TCDM_00417, Pyruvate kinase in Trypanosoma cruzi

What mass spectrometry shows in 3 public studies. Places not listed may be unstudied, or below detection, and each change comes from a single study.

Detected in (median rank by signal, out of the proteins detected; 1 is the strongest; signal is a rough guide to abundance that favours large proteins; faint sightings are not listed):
• cultured cells: rank 320 of 3200 (3 studies, 140 to 1200)
• cultured cells (Trypanosoma cruzi with Rattus norvegicus): rank 360 of 3100 (1 study)

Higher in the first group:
• Trypanosoma cruzi Sylvio X10 metacyclic trypomastigotes purified from culture vs Trypanosoma cruzi Sylvio X10 epimastigotes from axenic culture; metacyclic trypomastigotes vs epimastigotes: 1.8-fold (n=4)
• Trypanosoma cruzi Sylvio X10 cell culture-derived trypomastigotes from infected H9-C2 cardiomyocyte cultures vs Trypanosoma cruzi Sylvio X10 epimastigotes from axenic culture; cell-derived trypomastigotes vs epimastigotes: 1.4-fold (n=4)